## LPS 22:6

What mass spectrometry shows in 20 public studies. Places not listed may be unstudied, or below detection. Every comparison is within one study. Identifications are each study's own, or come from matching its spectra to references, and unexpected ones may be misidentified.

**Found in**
- liver (Mus musculus); 6 studies
- cerebral cortex (Mus musculus); 3 studies
- basal ganglia (Mus musculus); 2 studies
- cerebellum (Mus musculus); 2 studies
- hippocampus (Mus musculus); 2 studies
- hypothalamus (Mus musculus); 2 studies
- medulla (Mus musculus); 2 studies
- midbrain (Mus musculus); 2 studies
- olfactory bulb (Mus musculus); 2 studies
- pons (Mus musculus); 2 studies
- thalamus (Mus musculus); 2 studies
- skeletal muscle (Danio rerio); 1 study
- feces (Homo sapiens); 1 study
- hippocampus (Homo sapiens); 1 study
- heart (Mus musculus); 1 study
- adrenal gland (Mus musculus); 1 study
- brain (Mus musculus); 1 study
- brown adipose tissue (Mus musculus); 1 study
- eye (Mus musculus); 1 study
- kidney (Mus musculus); 1 study
- small intestine (Mus musculus); 1 study
- testis (Mus musculus); 1 study
- white adipose tissue (Mus musculus); 1 study
- epididymal adipose tissue (Mus musculus); 1 study
- skeletal muscle (Mus musculus); 1 study
- retina (Mus musculus); 1 study
- ear skin (Mus musculus); 1 study
- liver tumor (Mus musculus); 1 study
- blood serum (Rattus norvegicus); 1 study
- optic chiasm (Xenopus laevis); 1 study
- optic tectum (Xenopus laevis); 1 study

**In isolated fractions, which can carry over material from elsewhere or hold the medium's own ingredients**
- corpus luteum, lipid droplets (Bos taurus); 1 study
- frontal cortex, extracellular vesicles (Homo sapiens); 1 study
- skeletal muscle, mitochondria (Mus musculus); 1 study

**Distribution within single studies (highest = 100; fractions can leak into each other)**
- Mus musculus: cerebral cortex 100, olfactory bulb 97, hippocampus 72, hypothalamus 65, down to medulla 28

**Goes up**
- Spade vs wild type at 10 weeks [ear skin of mice at 10 weeks of age]: 3.2× (n=3)
- Fads2 knockout vs wild type [testis of 8-10 week old male C57BL/6J mice]: 2.1× (n=3)

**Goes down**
- Fads2 knockout vs wild type [brown adipose tissue of 8-10 week old male C57BL/6J mice]: 2.1× (n=3)
- 16 weeks vs 3 weeks old [cerebellum of male and female C57BL/6NCrl mice]: 1.9× (n=16)

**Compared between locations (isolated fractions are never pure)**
- cerebellum vs cerebral cortex, both 16 weeks old [Mus musculus]: 1.9× lower (n=16)
- cerebellum vs cerebral cortex [brain regions of 92-week-old wild-type C57BL/6N mice]: 2.4× lower (n=16)